Dihydrolipoyllysine-residue acetyltransferase component of pyruvate dehydrogenase complex (pdhC) in Bacillus subtilis

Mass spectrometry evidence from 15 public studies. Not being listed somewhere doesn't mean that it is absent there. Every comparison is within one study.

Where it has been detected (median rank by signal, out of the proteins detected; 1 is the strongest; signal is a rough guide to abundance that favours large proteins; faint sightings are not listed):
• pellicle biofilm  rank 24 of 2500 (1 study)
• spores  rank 20 of 1500 (2 studies, 14 to 26)
• cultured cells  rank 42 of 1600 (9 studies, middle half 23 to 54)
• spores and germinating cells  rank 50 of 1500 (1 study)

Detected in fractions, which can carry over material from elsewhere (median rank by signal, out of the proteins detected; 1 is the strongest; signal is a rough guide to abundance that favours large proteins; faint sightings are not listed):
• cultured cells, culture medium  rank 10 of 120 (1 study)
• cultured cells, soluble fraction  rank 55 of 1700 (1 study)
• cultured cells, cytosol  rank 59 of 930 (2 studies, 35 to 83)

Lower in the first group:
• transition phase vs late exponential phase, wild type [Bacillus subtilis 168 cells grown in LB]: 1.9× (n=4)